## Phosphoglucomutase1 (ZEAMMB73_Zm00001d033746), Zea mays

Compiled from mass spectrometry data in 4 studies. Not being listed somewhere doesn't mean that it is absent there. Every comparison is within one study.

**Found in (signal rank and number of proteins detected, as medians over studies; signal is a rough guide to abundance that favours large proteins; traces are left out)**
  root  #510 of 5200 (1 study)
  embryo  #290 of 1700 (1 study)
  callus  #320 of 1400 (1 study)

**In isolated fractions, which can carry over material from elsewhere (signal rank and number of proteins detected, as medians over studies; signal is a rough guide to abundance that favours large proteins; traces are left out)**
  leaf, depleted of abundant proteins  #420 of 2100 (1 study)

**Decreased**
  callus induced from mature embryo (one month) vs mature embryo — callus induced in culture from mature zygotic embryos of maize Tuxpeño VS-535 vs mature zygotic embryos of maize Tuxpeño VS-535 — 1.7-fold (n=3)
  SLB-resistant line L66 vs susceptible line L51, 4 days after B. maydis inoculation — leaves of popcorn (Zea mays) inbred plants at V4 stage inoculated with Bipolaris maydis — quantified only in susceptible 4 days (n=3)
  live vs autoclaved Andropogon inoculum, both under ambient moisture — roots of greenhouse-grown maize plants inoculated with Andropogon virginicus soil rhizobiota — 1.6-fold (n=3)